## Target of myb1-like 2 membrane-trafficking protein (tom1l2), Danio rerio

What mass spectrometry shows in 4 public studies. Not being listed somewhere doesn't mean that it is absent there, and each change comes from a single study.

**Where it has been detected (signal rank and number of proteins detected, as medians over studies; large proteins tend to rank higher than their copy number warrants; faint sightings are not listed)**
ventricle  #2000 of 5000 (1 study)
liver  #2100 of 5200 (1 study)
atrium  #2200 of 5300 (1 study)
larva  #2600 of 6000 (1 study)
larval trunk  #3700 of 5700 (1 study)